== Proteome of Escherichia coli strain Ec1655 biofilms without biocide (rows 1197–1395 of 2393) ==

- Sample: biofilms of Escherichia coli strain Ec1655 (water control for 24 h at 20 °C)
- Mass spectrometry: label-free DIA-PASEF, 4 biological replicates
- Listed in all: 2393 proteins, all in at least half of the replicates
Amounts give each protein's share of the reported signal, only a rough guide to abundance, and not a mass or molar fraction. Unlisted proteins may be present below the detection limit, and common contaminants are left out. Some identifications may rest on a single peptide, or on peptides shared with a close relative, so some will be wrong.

rank,gene_name,protein_id,protein,amount (ppm),detected_in
1197,yeaY,P0AA91,Uncharacterized lipoprotein YeaY,85,4/4
1198,glcG,P0AEQ1,Protein GlcG,85,4/4
1199,lexA,P0A7C2,LexA repressor,85,4/4
1200,sdhD,P0AC44,Succinate dehydrogenase hydrophobic membrane anchor subunit,84,4/4
1201,gpr,Q46851,L-glyceraldehyde 3-phosphate reductase,84,4/4
1202,hflX,P25519,GTPase HflX,84,4/4
1203,yqjC,P42616,Protein YqjC,84,4/4
1204,tabA,P0AF96,Toxin-antitoxin biofilm protein TabA,84,4/4
1205,rlmB,P63177,23S rRNA (guanosine-2'-O-)-methyltransferase RlmB,83,4/4
1206,rpoN,P24255,RNA polymerase sigma-54 factor,83,4/4
1207,yeaO,P76243,Uncharacterized protein YeaO,83,4/4
1208,lolD,P75957,Lipoprotein-releasing system ATP-binding protein LolD,83,4/4
1209,moeB,P12282,Molybdopterin-synthase adenylyltransferase,83,4/4
1210,ybfA,P0AAU2,Uncharacterized protein YbfA,82,4/4
1211,mocA,Q46810,Molybdenum cofactor cytidylyltransferase,82,4/4
1212,rssA,P0AFR0,NTE family protein RssA,82,4/4
1213,thiC,P30136,Phosphomethylpyrimidine synthase,82,3/4
1214,bsmA,P39297,Lipoprotein BsmA,82,4/4
1215,murE,P22188,"UDP-N-acetylmuramoyl-L-alanyl-D-glutamate--2,6-diaminopimelate ligase",82,4/4
1216,kgtP,P0AEX3,Alpha-ketoglutarate permease,82,4/4
1217,recR,P0A7H6,Recombination protein RecR,82,4/4
1218,tatB,P69425,Sec-independent protein translocase protein TatB,81,4/4
1219,fkpB,P0AEM0,FKBP-type 16 kDa peptidyl-prolyl cis-trans isomerase,81,4/4
1220,lpoB,P0AB38,Penicillin-binding protein activator LpoB,81,4/4
1221,hcp,P75825,Hydroxylamine reductase,81,4/4
1222,yhaJ,P67660,Probable HTH-type transcriptional regulator YhaJ,81,4/4
1223,ptsN,P69829,Nitrogen regulatory protein,81,4/4
1224,narG,P09152,Respiratory nitrate reductase 1 alpha chain,80,4/4
1225,yciK,P31808,Uncharacterized oxidoreductase YciK,80,4/4
1226,queC,P77756,7-cyano-7-deazaguanine synthase,80,4/4
1227,waaJ,P27129,"Lipopolysaccharide 1,2-glucosyltransferase",80,4/4
1228,yciH,P08245,Uncharacterized protein YciH,80,4/4
1229,nuoE,P0AFD1,NADH-quinone oxidoreductase subunit E,80,4/4
1230,pinQ,P77170,Serine recombinase PinQ,80,4/4
1231,tdcE,P42632,PFL-like enzyme TdcE,80,4/4
1232,yfiH,P33644,Purine nucleoside phosphorylase YfiH,79,4/4
1233,lsrA,P77257,Autoinducer 2 import ATP-binding protein LsrA,79,4/4
1234,galT,P09148,Galactose-1-phosphate uridylyltransferase,79,4/4
1235,ycbB,P22525,"Probable L,D-transpeptidase YcbB",79,4/4
1236,yafC,P30864,Uncharacterized HTH-type transcriptional regulator YafC,79,4/4
1237,yfiB,P07021,Putative lipoprotein YfiB,79,4/4
1238,pcnB,P0ABF1,Poly(A) polymerase I,79,4/4
1239,potG,P31134,Putrescine transport ATP-binding protein PotG,79,4/4
1240,rpoE,P0AGB6,ECF RNA polymerase sigma-E factor,78,4/4
1241,zapA,P0ADS2,Cell division protein ZapA,78,4/4
1242,parE,P20083,DNA topoisomerase 4 subunit B,78,4/4
1243,napA,P33937,Periplasmic nitrate reductase,77,4/4
1244,ybfF,P75736,Esterase YbfF,77,4/4
1245,mukE,P22524,Chromosome partition protein MukE,77,4/4
1246,ubiG,P17993,Ubiquinone biosynthesis O-methyltransferase,77,4/4
1247,pdeN,P76446,Probable cyclic di-GMP phosphodiesterase PdeN,77,4/4
1248,cnu,P64467,OriC-binding nucleoid-associated protein,77,4/4
1249,prpE,P77495,Propionate--CoA ligase,77,4/4
1250,asnA,P00963,Aspartate--ammonia ligase,77,4/4
1251,csqR,P32144,HTH-type transcriptional repressor CsqR,76,4/4
1252,focA,P0AC23,Formate channel FocA,76,4/4
1253,mug,P0A9H1,G/U mismatch-specific DNA glycosylase,76,4/4
1254,hisB,P06987,Histidine biosynthesis bifunctional protein HisB,76,4/4
1255,mdtF,P37637,Multidrug resistance protein MdtF,76,4/4
1256,ugpQ,P10908,"Glycerophosphodiester phosphodiesterase, cytoplasmic",76,4/4
1257,murB,P08373,UDP-N-acetylenolpyruvoylglucosamine reductase,76,4/4
1258,tsaD,P05852,tRNA N6-adenosine threonylcarbamoyltransferase,76,4/4
1259,tesB,P0AGG2,Acyl-CoA thioesterase 2,76,4/4
1260,hsdS,P05719,Type I restriction enzyme EcoKI specificity subunit,75,4/4
1261,dgt,P15723,Deoxyguanosinetriphosphate triphosphohydrolase,75,4/4
1262,yoaB,P0AEB7,RutC family protein YoaB,75,4/4
1263,csgF,P0AE98,Curli production assembly/transport component CsgF,75,4/4
1264,yicN,P0ADL3,Uncharacterized protein YicN,75,4/4
1265,menD,P17109,2-succinyl-5-enolpyruvyl-6-hydroxy-3-cyclohexene-1-carboxylate synthase,75,4/4
1266,trmB,P0A8I5,tRNA (guanine-N(7)-)-methyltransferase,75,4/4
1267,gloA,P0AC81,Lactoylglutathione lyase,75,4/4
1268,pabC,P28305,Aminodeoxychorismate lyase,75,4/4
1269,nlpD,P0ADA3,Murein hydrolase activator NlpD,75,4/4
1270,cra,P0ACP1,Catabolite repressor/activator,75,4/4
1271,murD,P14900,UDP-N-acetylmuramoylalanine--D-glutamate ligase,74,4/4
1272,murF,P11880,UDP-N-acetylmuramoyl-tripeptide--D-alanyl-D-alanine ligase,74,4/4
1273,lptG,P0ADC6,Lipopolysaccharide export system permease protein LptG,74,4/4
1274,secE,P0AG96,Protein translocase subunit SecE,74,4/4
1275,glgX,P15067,Glycogen debranching enzyme,74,4/4
1276,uxaB,P0A6L7,Altronate oxidoreductase,74,4/4
1277,ghrA,P75913,Glyoxylate/hydroxypyruvate reductase A,74,4/4
1278,dam,P0AEE8,DNA adenine methylase,74,4/4
1279,rimJ,P0A948,[Ribosomal protein uS5]-alanine N-acetyltransferase,74,4/4
1280,livK,P04816,Leucine-specific-binding protein,74,4/4
1281,fpr,P28861,Flavodoxin/ferredoxin--NADP reductase,73,4/4
1282,tam,P76145,Trans-aconitate 2-methyltransferase,73,4/4
1283,pfkB,P06999,ATP-dependent 6-phosphofructokinase isozyme 2,73,4/4
1284,gutQ,P17115,Arabinose 5-phosphate isomerase GutQ,73,4/4
1285,hisG,P60757,ATP phosphoribosyltransferase,73,4/4
1286,ycbJ,P0AB03,Uncharacterized protein YcbJ,73,4/4
1287,yibL,P0ADK8,Uncharacterized protein YibL,73,4/4
1288,ycfH,P0AFQ7,Uncharacterized metal-dependent hydrolase YcfH,73,4/4
1289,ggaR,P0ACM5,HTH-type transcriptional regulator GgaR,73,4/4
1290,trpC,P00909,Tryptophan biosynthesis protein TrpCF,73,4/4
1291,ygiC,P0ADT5,Putative acid--amine ligase YgiC,73,4/4
1292,proXp-y,P64483,Multifunctional Ser/Thr-tRNA deacylase ProXp-y,73,4/4
1293,amiA,P36548,N-acetylmuramoyl-L-alanine amidase AmiA,72,4/4
1294,dcm,P0AED9,DNA-cytosine methyltransferase,72,4/4
1295,mscS,P0C0S1,Small-conductance mechanosensitive channel,72,4/4
1296,efeO,P0AB24,Iron uptake system component EfeO,72,4/4
1297,yraQ,P45468,UPF0718 protein YraQ,72,3/4
1298,prfA,P0A7I0,Peptide chain release factor RF1,72,4/4
1299,prmA,P0A8T1,Ribosomal protein L11 methyltransferase,72,3/4
1300,yjgM,P39337,Uncharacterized N-acetyltransferase YjgM,72,4/4
1301,nanQ,P45424,N-acetylneuraminate anomerase NanQ,72,4/4
1302,fadA,P21151,3-ketoacyl-CoA thiolase FadA,72,4/4
1303,malF,P02916,Maltose/maltodextrin transport system permease protein MalF,71,4/4
1304,ruvA,P0A809,Holliday junction branch migration complex subunit RuvA,71,4/4
1305,ghxP,P0AF52,Guanine/hypoxanthine permease GhxP,71,4/4
1306,ybhK,P75767,Putative gluconeogenesis factor,71,4/4
1307,yddH,P76121,Uncharacterized protein YddH,71,4/4
1308,gudD,P0AES2,Glucarate dehydratase,71,4/4
1309,flk,P15286,Flagellar regulator flk,71,4/4
1310,nadR,P27278,Trifunctional NAD biosynthesis/regulator protein NadR,71,4/4
1311,yhgF,P46837,Protein YhgF,71,4/4
1312,rbn,P0A8V0,Ribonuclease BN,70,4/4
1313,murG,P17443,UDP-N-acetylglucosamine--N-acetylmuramyl-(pentapeptide) pyrophosphoryl-undecaprenol N-acetylglucosamine transferase,70,4/4
1314,yidR,P31455,Uncharacterized protein YidR,70,4/4
1315,metL,P00562,Bifunctional aspartokinase/homoserine dehydrogenase 2,70,4/4
1316,baeR,P69228,Transcriptional regulatory protein BaeR,70,4/4
1317,mntR,P0A9F1,Transcriptional regulator MntR,70,4/4
1318,gppA,P25552,"Guanosine-5'-triphosphate,3'-diphosphate pyrophosphatase",70,4/4
1319,fdhF,P07658,Formate dehydrogenase H,70,4/4
1320,rsmB,P36929,Ribosomal RNA small subunit methyltransferase B,70,4/4
1321,eptB,P37661,Kdo(2)-lipid A phosphoethanolamine 7''-transferase,70,4/4
1322,murJ,P0AF16,Lipid II flippase MurJ,69,3/4
1323,ybhC,P46130,Putative acyl-CoA thioester hydrolase YbhC,69,4/4
1324,asmA,P28249,Protein AsmA,69,4/4
1325,ytfP,P0AE48,Gamma-glutamylcyclotransferase family protein YtfP,68,4/4
1326,rffH,P61887,Glucose-1-phosphate thymidylyltransferase 2,68,4/4
1327,pncB,P18133,Nicotinate phosphoribosyltransferase,68,4/4
1328,nudK,P37128,GDP-mannose pyrophosphatase,68,4/4
1329,nadK,P0A7B3,NAD kinase,68,4/4
1330,pxpB,P0AAV4,5-oxoprolinase subunit B,68,3/4
1331,hybO,P69741,Hydrogenase-2 small chain,68,4/4
1332,gadB,P69910,Glutamate decarboxylase beta,67,4/4
1333,malY,P23256,Protein MalY,67,4/4
1334,folC,P08192,Dihydrofolate synthase/folylpolyglutamate synthase,67,4/4
1335,moaE,P30749,Molybdopterin synthase catalytic subunit,67,4/4
1336,dnaB,P0ACB0,Replicative DNA helicase DnaB,67,4/4
1337,ynjA,P76222,Uncharacterized protein YnjA,67,4/4
1338,yiiQ,P32160,Uncharacterized protein YiiQ,67,4/4
1339,uvrC,P0A8G0,UvrABC system protein C,67,4/4
1340,cca,P06961,Multifunctional CCA protein,67,4/4
1341,dtpA,P77304,Dipeptide and tripeptide permease A,67,4/4
1342,cydC,P23886,Glutathione/L-cysteine transport system ATP-binding/permease protein CydC,67,4/4
1343,yceB,P0AB26,Uncharacterized lipoprotein YceB,67,4/4
1344,ycjX,P76046,Ras-like GTPase YcjX,66,4/4
1345,flgM,P0AEM4,Negative regulator of flagellin synthesis,66,4/4
1346,ydhS,P77148,Uncharacterized protein YdhS,66,4/4
1347,yeaE,P76234,Methylglyoxal reductase YeaE,65,4/4
1348,hisF,P60664,Imidazole glycerol phosphate synthase subunit HisF,65,4/4
1349,yqgF,P0A8I1,Putative pre-16S rRNA nuclease,65,4/4
1350,fliP,P0AC05,Flagellar biosynthetic protein FliP,65,4/4
1351,cysM,P16703,Cysteine synthase B,65,4/4
1352,yecM,P52007,Protein YecM,65,4/4
1353,trmL,P0AGJ7,tRNA (cytidine(34)-2'-O)-methyltransferase,65,4/4
1354,ubiI,P25535,2-octaprenylphenol hydroxylase,65,4/4
1355,mhpR,P77569,DNA-binding transcriptional activator MhpR,65,4/4
1356,racR,P76062,DNA-binding transcriptional repressor RacR,65,4/4
1357,patA,P42588,Putrescine aminotransferase,65,4/4
1358,gltK,P0AER5,Glutamate/aspartate import permease protein GltK,65,4/4
1359,cyaY,P27838,Iron-sulfur cluster assembly protein CyaY,65,4/4
1360,ybgA,P24252,Uncharacterized protein YbgA,64,4/4
1361,zapE,P64612,Cell division protein ZapE,64,4/4
1362,ubiH,P25534,2-octaprenyl-6-methoxyphenol hydroxylase,64,4/4
1363,yjhU,P39356,Uncharacterized transcriptional regulator YjhU,64,4/4
1364,phoB,P0AFJ5,Phosphate regulon transcriptional regulatory protein PhoB,64,4/4
1365,ybiV,P75792,Sugar phosphatase YbiV,63,4/4
1366,rclA,P77212,Probable pyridine nucleotide-disulfide oxidoreductase RclA,63,4/4
1367,rng,P0A9J0,Ribonuclease G,63,4/4
1368,wbbJ,P37750,Putative lipopolysaccharide biosynthesis O-acetyl transferase WbbJ,63,4/4
1369,ycbX,P75863,Uncharacterized protein YcbX,62,4/4
1370,hisA,P10371,1-(5-phosphoribosyl)-5-[(5-phosphoribosylamino)methylideneamino] imidazole-4-carboxamide isomerase,62,3/4
1371,yedI,P46125,Inner membrane protein YedI,62,4/4
1372,yjjA,P18390,Uncharacterized protein YjjA,62,4/4
1373,nudJ,P0AEI6,Phosphatase NudJ,62,4/4
1374,selB,P14081,Selenocysteine-specific elongation factor,62,4/4
1375,ybjI,P75809,5-amino-6-(5-phospho-D-ribitylamino)uracil phosphatase YbjI,62,4/4
1376,alsB,P39265,D-allose-binding periplasmic protein,62,4/4
1377,copA,Q59385,Copper-exporting P-type ATPase,62,4/4
1378,fliG,P0ABZ1,Flagellar motor switch protein FliG,62,4/4
1379,yjjI,P37342,Uncharacterized protein YjjI,61,4/4
1380,nuoN,P0AFF0,NADH-quinone oxidoreductase subunit N,61,4/4
1381,rlmM,P0ADR6,Ribosomal RNA large subunit methyltransferase M,61,4/4
1382,mcbR,P76114,HTH-type transcriptional regulator McbR,61,4/4
1383,qorB,P39315,Quinone oxidoreductase 2,61,4/4
1384,gntR,P0ACP5,HTH-type transcriptional regulator GntR,61,4/4
1385,ispD,Q46893,2-C-methyl-D-erythritol 4-phosphate cytidylyltransferase,61,4/4
1386,exuR,P0ACL2,Exu regulon transcriptional regulator,61,4/4
1387,rpoS,P13445,RNA polymerase sigma factor RpoS,61,4/4
1388,hypD,P24192,Hydrogenase maturation factor HypD,61,4/4
1389,nanE,P0A761,Putative N-acetylmannosamine-6-phosphate 2-epimerase,61,4/4
1390,iadA,P39377,Isoaspartyl dipeptidase,61,4/4
1391,leuA,P09151,2-isopropylmalate synthase,61,4/4
1392,glxK,P77364,Glycerate 3-kinase,60,4/4
1393,fetA,P77279,Probable iron export ATP-binding protein FetA,60,4/4
1394,cheA,P07363,Chemotaxis protein CheA,60,4/4
1395,yigB,P0ADP0,5-amino-6-(5-phospho-D-ribitylamino)uracil phosphatase YigB,60,4/4